PC 35:6

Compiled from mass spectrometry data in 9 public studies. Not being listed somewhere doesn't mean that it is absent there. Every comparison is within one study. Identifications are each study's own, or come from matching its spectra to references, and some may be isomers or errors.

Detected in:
skeletal muscle (Danio rerio) | 1 study
blood plasma (Homo sapiens) | 1 study
blood serum (Homo sapiens) | 1 study
superior frontal grey matter (Homo sapiens) | 1 study
superior frontal white matter (Homo sapiens) | 1 study
superior parietal grey matter (Homo sapiens) | 1 study
superior parietal white matter (Homo sapiens) | 1 study
MIA PaCa-2 cells (Homo sapiens) | 1 study
blood (Homo sapiens) | 1 study
kidney (Mus musculus) | 1 study
mPDAC1 cells (Mus musculus) | 1 study
pancreatic cancer cells (Mus musculus) | 1 study
colon (Rattus norvegicus) | 1 study
intestinal neoplasm (Rattus norvegicus) | 1 study

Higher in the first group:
KrasG12D; Trp53-null mouse pancreatic ductal adenocarcinoma cells (mPDAC1) cultured in RPMI-1640 | lipid-depleted vs lipid-replete serum, in RPMI | 3.5x (n=3)
KrasG12D; Trp53-null mouse pancreatic ductal adenocarcinoma cells (mPDAC1) cultured in TIFM | lipid-depleted vs lipid-replete serum, in TIFM | 2.6x (n=3)